**SCO2887, Membrane protein, Streptomyces coelicolor**

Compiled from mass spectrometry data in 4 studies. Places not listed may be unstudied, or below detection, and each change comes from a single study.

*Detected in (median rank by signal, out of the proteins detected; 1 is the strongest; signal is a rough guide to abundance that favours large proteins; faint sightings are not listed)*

  cultured cells — #560 of 1800 (4 studies, 440 to 1100)

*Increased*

  strain 2H1I vs wild type, in Streptomyces coelicolor colonies grown on SFM agar: 2.9x (n=3)
  strain 8H1B vs wild type, in Streptomyces coelicolor colonies grown on SFM agar: 1.9x (n=3)
  strain 9H1A vs wild type, in Streptomyces coelicolor colonies grown on SFM agar: 2.2x (n=3)
  strain 9H1B vs wild type, in Streptomyces coelicolor colonies grown on SFM agar: 1.8x (n=3)